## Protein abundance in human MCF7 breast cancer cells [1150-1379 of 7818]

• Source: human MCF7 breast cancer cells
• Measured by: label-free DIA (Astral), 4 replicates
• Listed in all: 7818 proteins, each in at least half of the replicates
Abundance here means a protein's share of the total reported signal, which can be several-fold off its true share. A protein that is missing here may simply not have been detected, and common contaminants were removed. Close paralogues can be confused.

| rank | gene name | protein name | share (ppm) |
| --- | --- | --- | --- |
| 1150 | CORO1A | Coronin-1A | 140 |
| 1151 | NDUFS6 | NADH dehydrogenase [ubiquinone] iron-sulfur protein 6, mitochondrial | 140 |
| 1152 | PHF5A | PHD finger-like domain-containing protein 5A | 140 |
| 1153 | LMAN1 | Protein ERGIC-53 | 140 |
| 1154 | NPLOC4 | Nuclear protein localization protein 4 homolog | 140 |
| 1155 | TSPO | Translocator protein | 140 |
| 1156 | SART3 | Spliceosome associated factor 3, U4/U6 recycling protein | 140 |
| 1157 | SNU13 | NHP2-like protein 1 | 140 |
| 1158 | NIP7 | 60S ribosome subunit biogenesis protein NIP7 homolog | 140 |
| 1159 | PTGES2 | Prostaglandin E synthase 2 | 140 |
| 1160 | L1RE1 | LINE-1 retrotransposable element ORF1 protein | 140 |
| 1161 | AP1M1 | AP-1 complex subunit mu-1 | 140 |
| 1162 | TCOF1 | Treacle protein | 140 |
| 1163 | DLAT | Dihydrolipoyllysine-residue acetyltransferase component of pyruvate dehydrogenase complex, mitochondrial | 140 |
| 1164 | ERG28 | Ergosterol biosynthetic protein 28 homolog | 130 |
| 1165 | SMAP | Small acidic protein | 130 |
| 1166 | SNRPC | U1 small nuclear ribonucleoprotein C | 130 |
| 1167 | TAGLN | Transgelin | 130 |
| 1168 | CLUH | Clustered mitochondria protein homolog | 130 |
| 1169 | ASMTL | Probable bifunctional dTTP/UTP pyrophosphatase/methyltransferase protein | 130 |
| 1170 | NSDHL | Sterol-4-alpha-carboxylate 3-dehydrogenase, decarboxylating | 130 |
| 1171 | TFRC | Transferrin receptor protein 1 | 130 |
| 1172 | GAA | Lysosomal alpha-glucosidase | 130 |
| 1173 | NASP | Nuclear autoantigenic sperm protein | 130 |
| 1174 | PMPCA | Mitochondrial-processing peptidase subunit alpha | 130 |
| 1175 | NSUN5 | 28S rRNA (cytosine-C(5))-methyltransferase | 130 |
| 1176 | GRK2 | Beta-adrenergic receptor kinase 1 | 130 |
| 1177 | RDH14 | Retinol dehydrogenase 14 | 130 |
| 1178 | DDX46 | Probable ATP-dependent RNA helicase DDX46 | 130 |
| 1179 | SRRT | Serrate RNA effector molecule homolog | 130 |
| 1180 | NRBP1 | Nuclear receptor-binding protein | 130 |
| 1181 | EDC4 | Enhancer of mRNA-decapping protein 4 | 130 |
| 1182 | RAB27B | Ras-related protein Rab-27B | 130 |
| 1183 | EEF1E1 | Eukaryotic translation elongation factor 1 epsilon-1 | 130 |
| 1184 | NAPA | Alpha-soluble NSF attachment protein | 130 |
| 1185 | SF3A2 | Splicing factor 3A subunit 2 | 130 |
| 1186 | PGM2 | Phosphopentomutase | 130 |
| 1187 | MBOAT7 | Membrane-bound acylglycerophosphatidylinositol O-acyltransferase MBOAT7 | 130 |
| 1188 | MAGT1 | Dolichyl-diphosphooligosaccharide--protein glycosyltransferase subunit MAGT1 | 130 |
| 1189 | MGMT | Methylated-DNA--protein-cysteine methyltransferase | 130 |
| 1190 | PAFAH1B1 | Platelet-activating factor acetylhydrolase IB subunit beta | 130 |
| 1191 | HDAC1 | Histone deacetylase 1 | 130 |
| 1192 | RAB11A | Ras-related protein Rab-11A | 130 |
| 1193 | NUDCD1 | NudC domain-containing protein 1 | 130 |
| 1194 | HMOX2 | Heme oxygenase 2 | 130 |
| 1195 | SMU1 | WD40 repeat-containing protein SMU1 | 130 |
| 1196 | CCDC12 | Coiled-coil domain-containing protein 12 | 130 |
| 1197 | DNAJC9 | DnaJ homolog subfamily C member 9 | 130 |
| 1198 | PPP1R7 | Protein phosphatase 1 regulatory subunit 7 | 130 |
| 1199 | MAP2K2 | Dual specificity mitogen-activated protein kinase kinase 2 | 130 |
| 1200 | ALDH7A1 | Alpha-aminoadipic semialdehyde dehydrogenase | 130 |
| 1201 | WBP11 | WW domain-binding protein 11 | 130 |
| 1202 | MAPK3 | Mitogen-activated protein kinase 3 | 130 |
| 1203 | MOGS | Mannosyl-oligosaccharide glucosidase | 130 |
| 1204 | REEP6 | Receptor expression-enhancing protein 6 | 130 |
| 1205 | LARP1 | La-related protein 1 | 130 |
| 1206 | APRT | Adenine phosphoribosyltransferase | 130 |
| 1207 | CRK | Adapter molecule crk | 130 |
| 1208 | COX16 | Cytochrome c oxidase assembly protein COX16 homolog, mitochondrial | 130 |
| 1209 | DNAJC11 | DnaJ homolog subfamily C member 11 | 130 |
| 1210 | RAB13 | Ras-related protein Rab-13 | 130 |
| 1211 | JPT2 | Jupiter microtubule associated homolog 2 | 130 |
| 1212 | AKR1C2/AKR1C1 | Aldo-keto reductase family 1 member C2 | 130 |
| 1213 | CAB39 | Calcium-binding protein 39 | 130 |
| 1214 | GDPD3 | Lysophospholipase D GDPD3 | 130 |
| 1215 | PGM3 | Phosphoacetylglucosamine mutase | 130 |
| 1216 | IPO5 | Importin-5 | 130 |
| 1217 | RAD23A | UV excision repair protein RAD23 homolog A | 130 |
| 1218 | LUC7L2 | Putative RNA-binding protein Luc7-like 2 | 130 |
| 1219 | ERMP1 | Endoplasmic reticulum metallopeptidase 1 | 130 |
| 1220 | TMA7 | Translation machinery-associated protein 7 | 130 |
| 1221 | GABARAPL2 | Gamma-aminobutyric acid receptor-associated protein-like 2 | 130 |
| 1222 | AIP | AH receptor-interacting protein | 130 |
| 1223 | SLC35A1 | CMP-sialic acid transporter | 130 |
| 1224 | CHMP2A | Charged multivesicular body protein 2a | 130 |
| 1225 | UPF1 | Regulator of nonsense transcripts 1 | 130 |
| 1226 | TIAL1 | Nucleolysin TIAR | 130 |
| 1227 | MYG1 | MYG1 exonuclease | 130 |
| 1228 | ATP2A1 | Sarcoplasmic/endoplasmic reticulum calcium ATPase 1 | 130 |
| 1229 | ANXA11 | Annexin A11 | 130 |
| 1230 | PHPT1 | 14 kDa phosphohistidine phosphatase | 130 |
| 1231 | SNX2 | Sorting nexin-2 | 130 |
| 1232 | CYB5R3 | NADH-cytochrome b5 reductase 3 | 130 |
| 1233 | SUCLA2 | Succinate--CoA ligase [ADP-forming] subunit beta, mitochondrial | 130 |
| 1234 | AP2S1 | AP-2 complex subunit sigma | 130 |
| 1235 | CMBL | Carboxymethylenebutenolidase homolog | 130 |
| 1236 | GNPNAT1 | Glucosamine 6-phosphate N-acetyltransferase | 130 |
| 1237 | NME3 | Nucleoside diphosphate kinase 3 | 130 |
| 1238 | RRS1 | Ribosome biogenesis regulatory protein homolog | 130 |
| 1239 | UBTF | Nucleolar transcription factor 1 | 130 |
| 1240 | SRSF4 | Serine/arginine-rich splicing factor 4 | 130 |
| 1241 | MOB1A/MOB1B | MOB kinase activator 1A | 130 |
| 1242 | XRN2 | 5'-3' exoribonuclease 2 | 130 |
| 1243 | PDCL3 | Phosducin-like protein 3 | 130 |
| 1244 | MYO6 | Unconventional myosin-VI | 130 |
| 1245 | GEMIN5 | Gem-associated protein 5 | 120 |
| 1246 | SEC31A | Protein transport protein Sec31A | 120 |
| 1247 | PPP6C | Serine/threonine-protein phosphatase 6 catalytic subunit | 120 |
| 1248 | SMC1A | Structural maintenance of chromosomes protein 1A | 120 |
| 1249 | RHOB | Rho-related GTP-binding protein RhoB | 120 |
| 1250 | RAB18 | Ras-related protein Rab-18 | 120 |
| 1251 | UQCR10 | Cytochrome b-c1 complex subunit 9 | 120 |
| 1252 | KDM1A | Lysine-specific histone demethylase 1A | 120 |
| 1253 | UQCRH | Cytochrome b-c1 complex subunit 6, mitochondrial | 120 |
| 1254 | TM9SF4 | Transmembrane 9 superfamily member 4 | 120 |
| 1255 | LDHB | L-lactate dehydrogenase B chain | 120 |
| 1256 | ACTR1A | Alpha-centractin | 120 |
| 1257 | MRTO4 | mRNA turnover protein 4 homolog | 120 |
| 1258 | GNA13 | Guanine nucleotide-binding protein subunit alpha-13 | 120 |
| 1259 | NHP2 | H/ACA ribonucleoprotein complex subunit 2 | 120 |
| 1260 | RPS6KA1 | Ribosomal protein S6 kinase alpha-1 | 120 |
| 1261 | TAX1BP3 | Tax1-binding protein 3 | 120 |
| 1262 | MAP4 | Microtubule-associated protein 4 | 120 |
| 1263 | PSAP | Prosaposin | 120 |
| 1264 | CYB561 | Transmembrane ascorbate-dependent reductase CYB561 | 120 |
| 1265 | VPS45 | Vacuolar protein sorting-associated protein 45 | 120 |
| 1266 | BRIX1 | Ribosome biogenesis protein BRX1 homolog | 120 |
| 1267 | UNC13D | Protein unc-13 homolog D | 120 |
| 1268 | NMT1 | Glycylpeptide N-tetradecanoyltransferase 1 | 120 |
| 1269 | HYPK | Huntingtin-interacting protein K | 120 |
| 1270 | GSTK1 | Glutathione S-transferase kappa 1 | 120 |
| 1271 | S100P | Protein S100-P | 120 |
| 1272 | ADNP | Activity-dependent neuroprotector homeobox protein | 120 |
| 1273 | IPO7 | Importin-7 | 120 |
| 1274 | PPP1R12A | Protein phosphatase 1 regulatory subunit 12A | 120 |
| 1275 | ATP1A2 | Sodium/potassium-transporting ATPase subunit alpha-2 | 120 |
| 1276 | SFSWAP | Splicing factor, suppressor of white-apricot homolog | 120 |
| 1277 | COPS2 | COP9 signalosome complex subunit 2 | 120 |
| 1278 | FAF2 | FAS-associated factor 2 | 120 |
| 1279 | OPA1 | Dynamin-like GTPase OPA1, mitochondrial | 120 |
| 1280 | ACAT1 | Acetyl-CoA acetyltransferase, mitochondrial | 120 |
| 1281 | PTRH2 | Peptidyl-tRNA hydrolase 2, mitochondrial | 120 |
| 1282 | SCAMP3 | Secretory carrier-associated membrane protein 3 | 120 |
| 1283 | EFHD2 | EF-hand domain-containing protein D2 | 120 |
| 1284 | FKBP8 | Peptidyl-prolyl cis-trans isomerase FKBP8 | 120 |
| 1285 | ARPP19 | cAMP-regulated phosphoprotein 19 | 120 |
| 1286 | DDRGK1 | DDRGK domain-containing protein 1 | 120 |
| 1287 | DYNC1LI1 | Cytoplasmic dynein 1 light intermediate chain 1 | 120 |
| 1288 | BICD2 | Protein bicaudal D homolog 2 | 120 |
| 1289 | MAVS | Mitochondrial antiviral-signaling protein | 120 |
| 1290 | CTBP1 | C-terminal-binding protein 1 | 120 |
| 1291 | LONP1 | Lon protease homolog, mitochondrial | 120 |
| 1292 | VRK1 | Serine/threonine-protein kinase VRK1 | 120 |
| 1293 | F11R | Junctional adhesion molecule A | 120 |
| 1294 | NUCB2 | Nucleobindin-2 | 120 |
| 1295 | TERF2IP | Telomeric repeat-binding factor 2-interacting protein 1 | 120 |
| 1296 | GSTO1 | Glutathione S-transferase omega-1 | 120 |
| 1297 | CAT | Catalase | 120 |
| 1298 | PRMT5 | Protein arginine N-methyltransferase 5 | 120 |
| 1299 | FHL1 | Four and a half LIM domains protein 1 | 120 |
| 1300 | BRCC3 | Lys-63-specific deubiquitinase BRCC36 | 120 |
| 1301 | SNX6 | Sorting nexin-6 | 120 |
| 1302 | TTC1 | Tetratricopeptide repeat protein 1 | 120 |
| 1303 | SLC39A9 | Zinc transporter ZIP9 | 120 |
| 1304 | NCBP1 | Nuclear cap-binding protein subunit 1 | 120 |
| 1305 | PFN3 | Profilin-3 | 120 |
| 1306 | PRPF4 | U4/U6 small nuclear ribonucleoprotein Prp4 | 120 |
| 1307 | SLC25A4 | ADP/ATP translocase 1 | 120 |
| 1308 | YKT6 | Synaptobrevin homolog YKT6 | 120 |
| 1309 | PCYT1A | Choline-phosphate cytidylyltransferase A | 120 |
| 1310 | SAFB | Scaffold attachment factor B1 | 120 |
| 1311 | PSMD9 | 26S proteasome non-ATPase regulatory subunit 9 | 120 |
| 1312 | EIF1/EIF1B | Eukaryotic translation initiation factor 1 | 120 |
| 1313 | ATP6V1A | V-type proton ATPase catalytic subunit A | 120 |
| 1314 | IRF3 | Interferon regulatory factor 3 | 120 |
| 1315 | PSMD10 | 26S proteasome non-ATPase regulatory subunit 10 | 120 |
| 1316 | DCTN3 | Dynactin subunit 3 | 120 |
| 1317 | HMGCS1 | Hydroxymethylglutaryl-CoA synthase, cytoplasmic | 120 |
| 1318 | PDCD5 | Programmed cell death protein 5 | 120 |
| 1319 | DPM1 | Dolichol-phosphate mannosyltransferase subunit 1 | 120 |
| 1320 | PRRC1 | Protein PRRC1 | 120 |
| 1321 | ROMO1 | Reactive oxygen species modulator 1 | 120 |
| 1322 | RPA3 | Replication protein A 14 kDa subunit | 120 |
| 1323 | NOMO1/NOMO2 | BOS complex subunit NOMO1 | 120 |
| 1324 | ACTL6A | Actin-like protein 6A | 120 |
| 1325 | COTL1 | Coactosin-like protein | 120 |
| 1326 | VAT1 | Synaptic vesicle membrane protein VAT-1 homolog | 120 |
| 1327 | MKI67 | Proliferation marker protein Ki-67 | 120 |
| 1328 | ME1 | NADP-dependent malic enzyme | 120 |
| 1329 | SEC62 | Translocation protein SEC62 | 120 |
| 1330 | MRPS9 | Small ribosomal subunit protein uS9m | 120 |
| 1331 | PDS5B | Sister chromatid cohesion protein PDS5 homolog B | 120 |
| 1332 | HDGFL3 | Hepatoma-derived growth factor-related protein 3 | 120 |
| 1333 | UBAP2L | Ubiquitin-associated protein 2-like | 120 |
| 1334 | INF2 | Inverted formin-2 | 120 |
| 1335 | PACSIN3 | Protein kinase C and casein kinase substrate in neurons protein 3 | 120 |
| 1336 | PCNP | PEST proteolytic signal-containing nuclear protein | 120 |
| 1337 | UBA2 | SUMO-activating enzyme subunit 2 | 120 |
| 1338 | LRRFIP1 | Leucine-rich repeat flightless-interacting protein 1 | 120 |
| 1339 | COPZ1 | Coatomer subunit zeta-1 | 110 |
| 1340 | LGALS3BP | Galectin-3-binding protein | 110 |
| 1341 | FXR1 | RNA-binding protein FXR1 | 110 |
| 1342 | RPRD1A | Regulation of nuclear pre-mRNA domain-containing protein 1A | 110 |
| 1343 | RO60 | RNA-binding protein RO60 | 110 |
| 1344 | PDHA1 | Pyruvate dehydrogenase E1 component subunit alpha, somatic form, mitochondrial | 110 |
| 1345 | NSA2 | Ribosome biogenesis protein NSA2 homolog | 110 |
| 1346 | CPNE1 | Copine-1 | 110 |
| 1347 | CYRIB | CYFIP-related Rac1 interactor B | 110 |
| 1348 | COPS5 | COP9 signalosome complex subunit 5 | 110 |
| 1349 | EML4 | Echinoderm microtubule-associated protein-like 4 | 110 |
| 1350 | LSM14A | Protein LSM14 homolog A | 110 |
| 1351 | ENSA | Alpha-endosulfine | 110 |
| 1352 | NOP58 | Nucleolar protein 58 | 110 |
| 1353 | LYPLA2 | Acyl-protein thioesterase 2 | 110 |
| 1354 | FANCI | Fanconi anemia group I protein | 110 |
| 1355 | PDHB | Pyruvate dehydrogenase E1 component subunit beta, mitochondrial | 110 |
| 1356 | PDCD11 | Protein RRP5 homolog | 110 |
| 1357 | LLPH | Protein LLP homolog | 110 |
| 1358 | EIF3K | Eukaryotic translation initiation factor 3 subunit K | 110 |
| 1359 | UGGT1 | UDP-glucose:glycoprotein glucosyltransferase 1 | 110 |
| 1360 | SUGT1 | Protein SGT1 homolog | 110 |
| 1361 | GPS1 | COP9 signalosome complex subunit 1 | 110 |
| 1362 | CTNND1 | Catenin delta-1 | 110 |
| 1363 | SH3GL1 | Endophilin-A2 | 110 |
| 1364 | EBNA1BP2 | Probable rRNA-processing protein EBP2 | 110 |
| 1365 | DDX42 | ATP-dependent RNA helicase DDX42 | 110 |
| 1366 | EIF2A | Eukaryotic translation initiation factor 2A | 110 |
| 1367 | TRIQK | Triple QxxK/R motif-containing protein | 110 |
| 1368 | XPO5 | Exportin-5 | 110 |
| 1369 | GAR1 | H/ACA ribonucleoprotein complex subunit 1 | 110 |
| 1370 | SLC6A14 | Sodium- and chloride-dependent neutral and basic amino acid transporter B(0+) | 110 |
| 1371 | GRSF1 | G-rich sequence factor 1 | 110 |
| 1372 | IARS2 | Isoleucine--tRNA ligase, mitochondrial | 110 |
| 1373 | PTPN11 | Tyrosine-protein phosphatase non-receptor type 11 | 110 |
| 1374 | NSFL1C | NSFL1 cofactor p47 | 110 |
| 1375 | PREP | Prolyl endopeptidase | 110 |
| 1376 | BASP1 | Brain acid soluble protein 1 | 110 |
| 1377 | ZNF185 | Zinc finger protein 185 | 110 |
| 1378 | STOM | Stomatin | 110 |
| 1379 | CHMP6 | Charged multivesicular body protein 6 | 110 |